**RAPGEF1, Uncharacterized protein in Gallus gallus**

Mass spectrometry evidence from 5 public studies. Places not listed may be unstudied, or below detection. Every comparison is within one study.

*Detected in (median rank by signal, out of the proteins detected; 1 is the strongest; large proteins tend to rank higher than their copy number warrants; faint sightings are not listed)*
brain	no. 3300 of 6300 (1 study)
DT40 cells	no. 3400 of 6100 (1 study)
midbrain	no. 3900 of 5800 (1 study)

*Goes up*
chondrogenic micromass cultures from chicken embryonic limb bud chondroprogenitor cells; day 15 vs day 1 of chondrogenic culture: 1.7× (n=3)

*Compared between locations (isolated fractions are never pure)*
Gallus gallus embryo cells; migrasomes (trypsin) vs cell body: 2× higher (n=2)